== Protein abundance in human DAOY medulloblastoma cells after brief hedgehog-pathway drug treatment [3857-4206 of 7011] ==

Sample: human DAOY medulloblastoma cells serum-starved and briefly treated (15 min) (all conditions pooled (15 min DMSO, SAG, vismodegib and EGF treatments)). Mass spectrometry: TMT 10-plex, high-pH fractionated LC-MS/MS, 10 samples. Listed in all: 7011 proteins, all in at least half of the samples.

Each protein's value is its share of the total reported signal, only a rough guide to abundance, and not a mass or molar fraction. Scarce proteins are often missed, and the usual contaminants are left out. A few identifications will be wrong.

SNAPIN: 43 ppm; SNRPB: 43 ppm; EZH2: 43 ppm; SMARCD2: 43 ppm; ZNF280C: 43 ppm; RBMS1: 43 ppm; HABP4: 43 ppm; DHODH: 43 ppm; MRRF: 43 ppm; MAP2K3: 43 ppm; MAP1S: 43 ppm; UCK2: 43 ppm; CRELD1: 43 ppm; MANEA: 43 ppm; FDX1: 43 ppm; PARS2: 43 ppm; SEPTIN5: 43 ppm.
YTHDF1: 43 ppm; EAPP: 43 ppm; NAP1L5: 43 ppm; MCEE: 43 ppm; NKIRAS2: 43 ppm; NRM: 43 ppm; AGRN: 43 ppm; ZNF24: 43 ppm; ARID2: 43 ppm; MED18: 43 ppm; PAX9: 43 ppm; PRKAR2B: 43 ppm; MB21D2: 43 ppm; ASRGL1: 43 ppm; ZNF185: 43 ppm; NUBPL: 43 ppm; ZNRF2: 43 ppm.
DDB2: 43 ppm; NEMP1: 43 ppm; CDH13: 43 ppm; EXOC6B: 43 ppm; CHD8: 43 ppm; GLE1: 43 ppm; TLK2: 43 ppm; YIPF4: 43 ppm; RAB4A: 43 ppm; DDX19A: 43 ppm; TTC5: 43 ppm; GPATCH8: 43 ppm; ING4: 43 ppm; PI4KA: 43 ppm; TRIP4: 43 ppm; XPO6: 43 ppm; FBXL20: 43 ppm.
SPC24: 43 ppm; P3H4: 42 ppm; SLC30A7: 42 ppm; IFT74: 42 ppm; NUDT9: 42 ppm; CAMLG: 42 ppm; AUTS2: 42 ppm; SMG1: 42 ppm; GDA: 42 ppm; NFIA: 42 ppm; CHCHD4: 42 ppm; PDE1C: 42 ppm; NMNAT1: 42 ppm; EIF4ENIF1: 42 ppm; CLPTM1L: 42 ppm; MORC3: 42 ppm; KAT8: 42 ppm.
CCDC71L: 42 ppm; DAG1: 42 ppm; HIVEP1: 42 ppm; SLC11A2: 42 ppm; BRAT1: 42 ppm; SIRPA: 42 ppm; ZNF618: 42 ppm; SH3BP4: 42 ppm; PARL: 42 ppm; FCHO2: 42 ppm; KIN: 42 ppm; DNTTIP1: 42 ppm; FUT8: 42 ppm; MAPKAPK3: 42 ppm; NEU1: 42 ppm; VKORC1: 42 ppm; USF1: 42 ppm.
SACS: 42 ppm; ANKRD17: 42 ppm; NAV1: 42 ppm; TBC1D2B: 42 ppm; ATG2B: 42 ppm; DERPC: 42 ppm; CALCOCO2: 42 ppm; RRM2: 42 ppm; PHKB: 42 ppm; SHC1: 42 ppm; SPRYD4: 42 ppm; CCDC59: 42 ppm; DCTN4: 42 ppm; HYPK: 42 ppm; KAT7: 42 ppm; DPCD: 42 ppm; SNX14: 42 ppm.
SIRT1: 41 ppm; SCYL1: 41 ppm; RELL1: 41 ppm; GM2A: 41 ppm; RBM41: 41 ppm; RFX5: 41 ppm; CAMK4: 41 ppm; DCAF8: 41 ppm; NADK2: 41 ppm; PPIP5K2: 41 ppm; COPS6: 41 ppm; RPUSD4: 41 ppm; ANKMY2: 41 ppm; COMMD3: 41 ppm; PTPRG: 41 ppm; CCN2: 41 ppm; QDPR: 41 ppm.
AP5Z1: 41 ppm; CASP4: 41 ppm; SENP2: 41 ppm; DHRS13: 41 ppm; MBD2: 41 ppm; FZD2: 41 ppm; LIG4: 41 ppm; EEF2K: 41 ppm; PLK1: 41 ppm; SQSTM1: 41 ppm; GET4: 41 ppm; VTI1B: 41 ppm; PTPN12: 41 ppm; GLCE: 41 ppm; TIMP3: 41 ppm; ZC3H7B: 41 ppm; ACSL5: 41 ppm.
MXRA7: 41 ppm; MED11: 41 ppm; N4BP1: 41 ppm; GALNT3: 41 ppm; CYBA: 41 ppm; AKR1C3: 41 ppm; CTDP1: 41 ppm; CUL9: 41 ppm; NCK1: 41 ppm; NUDT19: 41 ppm; ZNF428: 41 ppm; WDSUB1: 41 ppm; DGKA: 41 ppm; FOXRED2: 41 ppm; ANKLE2: 41 ppm; APPL2: 41 ppm; DRAP1: 41 ppm.
OGFR: 41 ppm; SLC38A10: 41 ppm; OSBP2: 40 ppm; OSTF1: 40 ppm; SAMD4B: 40 ppm; ABHD16A: 40 ppm; AVL9: 40 ppm; NRBF2: 40 ppm; NDE1: 40 ppm; ATP6V1F: 40 ppm; CRTC3: 40 ppm; RETREG3: 40 ppm; LETMD1: 40 ppm; GNE: 40 ppm; OSBPL10: 40 ppm; SLU7: 40 ppm; VPS13D: 40 ppm.
CTPS2: 40 ppm; CDS2: 40 ppm; STK38: 40 ppm; DCLK1: 40 ppm; CDC42BPA: 40 ppm; UPF3B: 40 ppm; KDM5B: 40 ppm; PHF19: 40 ppm; RNF123: 40 ppm; PDE4B: 40 ppm; TJAP1: 40 ppm; ITGA5: 40 ppm; MRPS21: 40 ppm; UBE2J2: 40 ppm; CEP97: 40 ppm; NDN: 40 ppm; CCNK: 40 ppm.
UIMC1: 40 ppm; CEP131: 40 ppm; TMEM63A: 40 ppm; VPS26B: 40 ppm; TMED1: 40 ppm; RNF167: 40 ppm; DHTKD1: 40 ppm; ARHGEF12: 40 ppm; EXOSC4: 40 ppm; MEF2D: 40 ppm; UBR2: 40 ppm; NLE1: 40 ppm; ADAT3: 40 ppm; ERMP1: 40 ppm; ARHGEF6: 40 ppm; ARMCX2: 40 ppm; BCL2L13: 40 ppm.
MRPL14: 40 ppm; C15orf40: 40 ppm; ITSN2: 40 ppm; TIMM29: 40 ppm; AGO1: 40 ppm; ZFP36L1: 40 ppm; GMEB2: 40 ppm; MAN2B1: 40 ppm; ANAPC1: 40 ppm; SZRD1: 40 ppm; FNTB: 40 ppm; SERPINB8: 40 ppm; EMC6: 40 ppm; EIF2D: 40 ppm; POLR3C: 40 ppm; GHITM: 40 ppm; PRR3: 39 ppm.
KIF14: 39 ppm; TRIM47: 39 ppm; PLEKHF2: 39 ppm; SLC25A20: 39 ppm; FN3KRP: 39 ppm; HMBS: 39 ppm; PUM2: 39 ppm; CCM2: 39 ppm; PLSCR3: 39 ppm; TM9SF2: 39 ppm; CEP83: 39 ppm; SLC29A1: 39 ppm; SLC16A7: 39 ppm; WWP2: 39 ppm; THOC6: 39 ppm; FAM210A: 39 ppm; NDUFV3: 39 ppm.
NSMCE4A: 39 ppm; CNTNAP1: 39 ppm; C1orf167: 39 ppm; ACOT11: 39 ppm; ZFYVE16: 39 ppm; PET100: 39 ppm; EPB41L5: 39 ppm; JMJD6: 39 ppm; PEX12: 39 ppm; CDK2: 39 ppm; HMMR: 39 ppm; FBXO38: 39 ppm; KANK1: 39 ppm; PLBD2: 39 ppm; PI4K2A: 39 ppm; DCTPP1: 39 ppm; DLG4: 39 ppm.
THOC5: 39 ppm; ZNF451: 39 ppm; NTM: 39 ppm; SAP130: 39 ppm; ADPGK: 39 ppm; BCKDHA: 39 ppm; AP1M1: 39 ppm; ACAA1: 39 ppm; OSGEPL1: 39 ppm; CACNA2D1: 39 ppm; ZFYVE26: 39 ppm; ACOT8: 39 ppm; TMED7: 39 ppm; PIGS: 39 ppm; EP400: 39 ppm; MYCBP2: 39 ppm; NR2C2AP: 39 ppm.
MEA1: 39 ppm; ERF: 39 ppm; MED4: 39 ppm; NHSL3: 39 ppm; KYAT1: 39 ppm; CRABP1: 39 ppm; MOCS2: 39 ppm; ACTR6: 39 ppm; NDUFAF1: 39 ppm; TOM1L2: 39 ppm; RNF185: 39 ppm; CMBL: 39 ppm; PPFIA1: 39 ppm; AP3M1: 38 ppm; ULBP3: 38 ppm; RXRB: 38 ppm; IFIT5: 38 ppm.
ITGA1: 38 ppm; YEATS4: 38 ppm; MED1: 38 ppm; ALDOC: 38 ppm; MAOA: 38 ppm; GSKIP: 38 ppm; TBCEL: 38 ppm; KRBA1: 38 ppm; ABCB8: 38 ppm; SUPT4H1: 38 ppm; SGTB: 38 ppm; AURKB: 38 ppm; ATF7IP: 38 ppm; ELMO2: 38 ppm; DHPS: 38 ppm; BUB1B: 38 ppm; RALBP1: 38 ppm.
PKP2: 38 ppm; MFN1: 38 ppm; GPSM1: 38 ppm; STX6: 38 ppm; DDX59: 38 ppm; PUS3: 38 ppm; EIF1AX: 38 ppm; RBM15B: 38 ppm; MEMO1: 38 ppm; LIX1L: 38 ppm; DOCK10: 38 ppm; KIF13A: 38 ppm; ARFGEF2: 38 ppm; SLC15A4: 38 ppm; NHLRC2: 38 ppm; SLC2A3: 38 ppm; STRN4: 38 ppm.
PRMT3: 38 ppm; ZFAND6: 38 ppm; LIMD2: 38 ppm; VPS36: 38 ppm; TEX264: 38 ppm; DVL3: 38 ppm; SIRT2: 38 ppm; ERCC1: 38 ppm; IPO13: 38 ppm; NDUFS6: 38 ppm; MYD88: 38 ppm; MBLAC2: 38 ppm; MIEF1: 38 ppm; MGAT2: 38 ppm; STAU2: 38 ppm; ARNT: 38 ppm; SP110: 38 ppm.
TIMM21: 38 ppm; TMEM192: 38 ppm; NEK3: 38 ppm; RUSF1: 38 ppm; RRAS2: 38 ppm; MYO1E: 38 ppm; RPP30: 38 ppm; BRD7: 38 ppm; RICTOR: 38 ppm; HERC4: 37 ppm.